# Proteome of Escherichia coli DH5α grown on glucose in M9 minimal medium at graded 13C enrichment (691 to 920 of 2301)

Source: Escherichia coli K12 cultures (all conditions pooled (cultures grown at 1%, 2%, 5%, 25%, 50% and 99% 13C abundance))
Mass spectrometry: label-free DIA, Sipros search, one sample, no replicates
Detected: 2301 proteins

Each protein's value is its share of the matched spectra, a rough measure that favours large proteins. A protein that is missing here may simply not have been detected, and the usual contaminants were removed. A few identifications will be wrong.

| symbol | name | abundance (%) |
| --- | --- | --- |
| speC | Constitutive ornithine decarboxylase | 0.035 |
| yggX | Probable Fe(2+)-trafficking protein | 0.035 |
| yccJ | Uncharacterized protein YccJ | 0.035 |
| ddlA | D-alanine--D-alanine ligase A | 0.035 |
| cmk | Cytidylate kinase | 0.035 |
| rlmL | Ribosomal RNA large subunit methyltransferase K/L | 0.035 |
| dxs | 1-deoxy-D-xylulose-5-phosphate synthase | 0.035 |
| uvrD | DNA helicase II | 0.035 |
| uup | ATP-binding protein Uup | 0.035 |
| yciT | Uncharacterized HTH-type transcriptional regulator YciT | 0.035 |
| cysQ | 3'(2'),5'-bisphosphate nucleotidase CysQ | 0.035 |
| yqjH | NADPH-dependent ferric-chelate reductase | 0.035 |
| cysA | Sulfate/thiosulfate import ATP-binding protein CysA | 0.035 |
| nnr | Bifunctional NAD(P)H-hydrate repair enzyme Nnr | 0.035 |
| lldD | L-lactate dehydrogenase | 0.034 |
| msrC | Free methionine-R-sulfoxide reductase | 0.034 |
| yaaA | DNA-binding and peroxide stress resistance protein YaaA | 0.034 |
| metB | Cystathionine gamma-synthase | 0.034 |
| trkA | Trk system potassium uptake protein TrkA | 0.034 |
| phoU | Phosphate-specific transport system accessory protein PhoU | 0.034 |
| avtA | Valine--pyruvate aminotransferase | 0.034 |
| aroD | 3-dehydroquinate dehydratase | 0.034 |
| ggt | Glutathione hydrolase proenzyme | 0.034 |
| ribC | Riboflavin synthase | 0.034 |
| msbA | ATP-dependent lipid A-core flippase | 0.034 |
| usg | USG-1 protein | 0.034 |
| cydD | Glutathione/L-cysteine transport system ATP-binding/permease protein CydD | 0.034 |
| yidR | Uncharacterized protein YidR | 0.034 |
| mnmA | tRNA-specific 2-thiouridylase MnmA | 0.034 |
| rpoZ | DNA-directed RNA polymerase subunit omega | 0.034 |
| damX | Cell division protein DamX | 0.034 |
| lolB | Outer-membrane lipoprotein LolB | 0.034 |
| tgt | Queuine tRNA-ribosyltransferase | 0.034 |
| yceI | Protein YceI | 0.034 |
| frdA | Fumarate reductase flavoprotein subunit | 0.034 |
| ushA | Protein UshA | 0.034 |
| yciO | Uncharacterized protein YciO | 0.033 |
| yjgR | Uncharacterized protein YjgR | 0.033 |
| yibF | Uncharacterized GST-like protein YibF | 0.033 |
| arcB | Aerobic respiration control sensor protein ArcB | 0.033 |
| helD | DNA helicase IV | 0.033 |
| dsbA | Thiol:disulfide interchange protein DsbA | 0.033 |
| psd | Phosphatidylserine decarboxylase proenzyme | 0.033 |
| hisJ | Histidine-binding periplasmic protein | 0.033 |
| mutL | DNA mismatch repair protein MutL | 0.033 |
| aroL | Shikimate kinase 2 | 0.033 |
| ilvA | L-threonine dehydratase biosynthetic IlvA | 0.033 |
| yjjV | Uncharacterized metal-dependent hydrolase YjjV | 0.033 |
| tsaC | Threonylcarbamoyl-AMP synthase | 0.033 |
| purN | Phosphoribosylglycinamide formyltransferase | 0.033 |
| pstS | Phosphate-binding protein PstS | 0.033 |
| fre | NAD(P)H-flavin reductase | 0.032 |
| rsmC | Ribosomal RNA small subunit methyltransferase C | 0.032 |
| bisC | Biotin sulfoxide reductase | 0.032 |
| ltaE | Low specificity L-threonine aldolase | 0.032 |
| yedD | Uncharacterized lipoprotein YedD | 0.032 |
| efp | Elongation factor P | 0.032 |
| pyrB | Aspartate carbamoyltransferase catalytic subunit | 0.032 |
| grcA | Autonomous glycyl radical cofactor | 0.032 |
| ybjP | Uncharacterized lipoprotein YbjP | 0.032 |
| thrB | Homoserine kinase | 0.032 |
| sodC | Superoxide dismutase [Cu-Zn] | 0.032 |
| yfaY | NMN amidohydrolase-like protein YfaY | 0.032 |
| yceH | UPF0502 protein YceH | 0.032 |
| spoT | Bifunctional (p)ppGpp synthase/hydrolase SpoT | 0.032 |
| rpiA | Ribose-5-phosphate isomerase A | 0.032 |
| alr | Alanine racemase, biosynthetic | 0.032 |
| ihfB | Integration host factor subunit beta | 0.032 |
| pqiB | Intermembrane transport protein PqiB | 0.032 |
| ycbB | Probable L,D-transpeptidase YcbB | 0.032 |
| waaF | Lipopolysaccharide heptosyltransferase 2 | 0.032 |
| ybdK | Putative glutamate--cysteine ligase 2 | 0.032 |
| pal | Peptidoglycan-associated lipoprotein | 0.032 |
| ycbX | Uncharacterized protein YcbX | 0.032 |
| ilvN | Acetolactate synthase isozyme 1 small subunit | 0.032 |
| engB | Probable GTP-binding protein EngB | 0.032 |
| gpt | Xanthine-guanine phosphoribosyltransferase | 0.032 |
| rsgA | Small ribosomal subunit biogenesis GTPase RsgA | 0.032 |
| yaeH | UPF0325 protein YaeH | 0.032 |
| trmB | tRNA (guanine-N(7)-)-methyltransferase | 0.032 |
| mrcA | Penicillin-binding protein 1A | 0.031 |
| sad | Succinate semialdehyde dehydrogenase [NAD(P)+] Sad | 0.031 |
| yggS | Pyridoxal phosphate homeostasis protein | 0.031 |
| bcsC | Cellulose synthase operon protein C | 0.031 |
| yjhU | Uncharacterized transcriptional regulator YjhU | 0.031 |
| fklB | FKBP-type 22 kDa peptidyl-prolyl cis-trans isomerase | 0.031 |
| argI | Ornithine carbamoyltransferase subunit I | 0.031 |
| modF | ABC transporter ATP-binding protein ModF | 0.031 |
| bcsB | Cyclic di-GMP-binding protein | 0.031 |
| yjdC | HTH-type transcriptional regulator YjdC | 0.031 |
| uxaA | Altronate dehydratase | 0.031 |
| yniA | Probable ketoamine kinase YniA | 0.031 |
| rcsC | Sensor histidine kinase RcsC | 0.031 |
| galK | Galactokinase | 0.031 |
| gldA | Glycerol dehydrogenase | 0.031 |
| panB | 3-methyl-2-oxobutanoate hydroxymethyltransferase | 0.031 |
| glnQ | Glutamine transport ATP-binding protein GlnQ | 0.031 |
| secY | Protein translocase subunit SecY | 0.031 |
| murF | UDP-N-acetylmuramoyl-tripeptide--D-alanyl-D-alanine ligase | 0.031 |
| dcrB | Inner membrane lipoprotein DcrB | 0.031 |
| gsiA | Glutathione import ATP-binding protein GsiA | 0.031 |
| yrdA | Protein YrdA | 0.031 |
| yigL | Pyridoxal phosphate phosphatase YigL | 0.031 |
| rpiB | Ribose-5-phosphate isomerase B | 0.031 |
| tsx | Nucleoside-specific channel-forming protein Tsx | 0.031 |
| hemY | Protein HemY | 0.031 |
| ydgJ | Uncharacterized oxidoreductase YdgJ | 0.031 |
| kdsD | Arabinose 5-phosphate isomerase KdsD | 0.03 |
| fruB | Multiphosphoryl transfer protein | 0.03 |
| wecE | dTDP-4-amino-4,6-dideoxygalactose transaminase | 0.03 |
| ddlB | D-alanine--D-alanine ligase B | 0.03 |
| msrA | Peptide methionine sulfoxide reductase MsrA | 0.03 |
| asmA | Protein AsmA | 0.03 |
| fabY | Probable acyltransferase FabY | 0.03 |
| cysE | Serine acetyltransferase | 0.03 |
| ubiF | 3-demethoxyubiquinol 3-hydroxylase | 0.03 |
| gmk | Guanylate kinase | 0.03 |
| bepA | Beta-barrel assembly-enhancing protease | 0.03 |
| wzzB | Chain length determinant protein | 0.03 |
| cyoA | Cytochrome bo(3) ubiquinol oxidase subunit 2 | 0.03 |
| yhbS | Uncharacterized N-acetyltransferase YhbS | 0.03 |
| yibN | Uncharacterized protein YibN | 0.03 |
| argB | Acetylglutamate kinase | 0.03 |
| rpmB | Large ribosomal subunit protein bL28 | 0.03 |
| ssb | Single-stranded DNA-binding protein | 0.03 |
| yhiI | Uncharacterized protein YhiI | 0.03 |
| dusA | tRNA-dihydrouridine(20/20a) synthase | 0.03 |
| treF | Cytoplasmic trehalase | 0.029 |
| pflA | Pyruvate formate-lyase 1-activating enzyme | 0.029 |
| parE | DNA topoisomerase 4 subunit B | 0.029 |
| yhdP | Intermembrane phospholipid transporter YhdP | 0.029 |
| cspE | Cold shock-like protein CspE | 0.029 |
| tamA | Translocation and assembly module subunit TamA | 0.029 |
| mgtA | Magnesium-transporting ATPase, P-type 1 | 0.029 |
| trmJ | tRNA (cytidine/uridine-2'-O-)-methyltransferase TrmJ | 0.029 |
| ubiI | 2-octaprenylphenol hydroxylase | 0.029 |
| folC | Dihydrofolate synthase/folylpolyglutamate synthase | 0.029 |
| yhjJ | Protein YhjJ | 0.029 |
| dksA | RNA polymerase-binding transcription factor DksA | 0.029 |
| rpsR | Small ribosomal subunit protein bS18 | 0.029 |
| thiI | tRNA sulfurtransferase | 0.029 |
| yciW | Uncharacterized protein YciW | 0.029 |
| mlaC | Intermembrane phospholipid transport system binding protein MlaC | 0.029 |
| cyoB | Cytochrome bo(3) ubiquinol oxidase subunit 1 | 0.029 |
| lpxD | UDP-3-O-(3-hydroxymyristoyl)glucosamine N-acyltransferase | 0.029 |
| sbcB | Exodeoxyribonuclease I | 0.028 |
| gsk | Guanosine-inosine kinase | 0.028 |
| nfuA | Fe/S biogenesis protein NfuA | 0.028 |
| mug | G/U mismatch-specific DNA glycosylase | 0.028 |
| yggE | Uncharacterized protein YggE | 0.028 |
| nrdF | Ribonucleoside-diphosphate reductase 2 subunit beta | 0.028 |
| rlmJ | Ribosomal RNA large subunit methyltransferase J | 0.028 |
| nemA | N-ethylmaleimide reductase | 0.028 |
| rpsT | Small ribosomal subunit protein bS20 | 0.028 |
| mnmG | tRNA uridine 5-carboxymethylaminomethyl modification enzyme MnmG | 0.028 |
| yicH | AsmA family protein YicH | 0.028 |
| pxpC | 5-oxoprolinase subunit C | 0.028 |
| minE | Cell division topological specificity factor | 0.028 |
| yebC | Probable transcriptional regulatory protein YebC | 0.028 |
| ybhG | UPF0194 membrane protein YbhG | 0.028 |
| fadB | Fatty acid oxidation complex subunit alpha | 0.028 |
| artJ | ABC transporter arginine-binding protein 1 | 0.028 |
| lolA | Outer-membrane lipoprotein carrier protein | 0.028 |
| ansA | L-asparaginase 1 | 0.028 |
| xseA | Exodeoxyribonuclease 7 large subunit | 0.028 |
| rhlE | ATP-dependent RNA helicase RhlE | 0.028 |
| nadB | L-aspartate oxidase | 0.028 |
| ftsE | Cell division ATP-binding protein FtsE | 0.028 |
| yfgM | Ancillary SecYEG translocon subunit | 0.027 |
| fepB | Ferric enterobactin-binding periplasmic protein FepB | 0.027 |
| mukF | Chromosome partition protein MukF | 0.027 |
| sstT | Serine/threonine transporter SstT | 0.027 |
| lpxC | UDP-3-O-acyl-N-acetylglucosamine deacetylase | 0.027 |
| yajC | Sec translocon accessory complex subunit YajC | 0.027 |
| alaC | Glutamate-pyruvate aminotransferase AlaC | 0.027 |
| atpC | ATP synthase epsilon chain | 0.027 |
| yeiG | S-formylglutathione hydrolase YeiG | 0.027 |
| hscA | Chaperone protein HscA | 0.027 |
| ptsN | Nitrogen regulatory protein | 0.027 |
| add | Adenosine deaminase | 0.027 |
| yqgE | UPF0301 protein YqgE | 0.027 |
| dgcM | Diguanylate cyclase DgcM | 0.027 |
| rnc | Ribonuclease 3 | 0.027 |
| cydC | Glutathione/L-cysteine transport system ATP-binding/permease protein CydC | 0.027 |
| yadG | Uncharacterized ABC transporter ATP-binding protein YadG | 0.027 |
| yiaF | Uncharacterized protein YiaF | 0.027 |
| msyB | Acidic protein MsyB | 0.027 |
| bamD | Outer membrane protein assembly factor BamD | 0.027 |
| wecC | UDP-N-acetyl-D-mannosamine dehydrogenase | 0.027 |
| ybcJ | Putative RNA-binding protein YbcJ | 0.027 |
| ybfF | Esterase YbfF | 0.027 |
| rlmB | 23S rRNA (guanosine-2'-O-)-methyltransferase RlmB | 0.027 |
| prmB | Ribosomal protein uL3 glutamine methyltransferase | 0.027 |
| pcnB | Poly(A) polymerase I | 0.027 |
| allR | HTH-type transcriptional repressor AllR | 0.027 |
| rlmN | Dual-specificity RNA methyltransferase RlmN | 0.026 |
| thyA | Thymidylate synthase | 0.026 |
| rpmE | Large ribosomal subunit protein bL31 | 0.026 |
| ribB | 3,4-dihydroxy-2-butanone 4-phosphate synthase | 0.026 |
| gloC | Hydroxyacylglutathione hydrolase GloC | 0.026 |
| pdeK | Probable cyclic di-GMP phosphodiesterase PdeK | 0.026 |
| osmE | Osmotically-inducible putative lipoprotein OsmE | 0.026 |
| nfi | Endonuclease V | 0.026 |
| cmoA | Carboxy-S-adenosyl-L-methionine synthase | 0.026 |
| ybaK | Cys-tRNA(Pro)/Cys-tRNA(Cys) deacylase YbaK | 0.026 |
| zipA | Cell division protein ZipA | 0.026 |
| yceF | 7-methyl-GTP pyrophosphatase | 0.026 |
| lexA | LexA repressor | 0.026 |
| uxuB | D-mannonate oxidoreductase | 0.026 |
| lolD | Lipoprotein-releasing system ATP-binding protein LolD | 0.026 |
| dnaA | Chromosomal replication initiator protein DnaA | 0.026 |
| miaA | tRNA dimethylallyltransferase | 0.026 |
| slyB | Outer membrane lipoprotein SlyB | 0.026 |
| ldcA | Murein tetrapeptide carboxypeptidase | 0.026 |
| seqA | Negative modulator of initiation of replication | 0.026 |
| ybaL | Putative cation/proton antiporter YbaL | 0.026 |
| yiiM | Protein YiiM | 0.026 |
| dsbC | Thiol:disulfide interchange protein DsbC | 0.026 |
| truD | tRNA pseudouridine synthase D | 0.026 |
| era | GTPase Era | 0.026 |
| radA | DNA repair protein RadA | 0.026 |
| yihD | Protein YihD | 0.026 |
| prfA | Peptide chain release factor RF1 | 0.026 |
| ybeD | UPF0250 protein YbeD | 0.026 |
| hslO | 33 kDa chaperonin | 0.025 |
| queF | NADPH-dependent 7-cyano-7-deazaguanine reductase | 0.025 |
| ybiS | Probable L,D-transpeptidase YbiS | 0.025 |
| nagE | PTS system N-acetylglucosamine-specific EIICBA component | 0.025 |
| mdaB | NADPH:quinone oxidoreductase MdaB | 0.025 |
| rspA | Starvation-sensing protein RspA | 0.025 |